== HECTD3 HECT domain E3 ubiquitin protein ligase 3 in Sus scrofa [A0A287BP34] ==

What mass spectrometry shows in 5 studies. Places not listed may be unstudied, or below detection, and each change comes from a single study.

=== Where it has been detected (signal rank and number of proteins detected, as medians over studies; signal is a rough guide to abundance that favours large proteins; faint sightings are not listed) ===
jejunum: rank 1800 of 3500 (1 study)
duodenum: rank 1900 of 3500 (1 study)
kidney: rank 1900 of 3300 (1 study)
proximal colon: rank 2300 of 3500 (1 study)
pancreatic ductal organoids: rank 4400 of 8300 (1 study)
pancreas: rank 4100 of 6900 (1 study)
lung: rank 4100 of 6100 (1 study)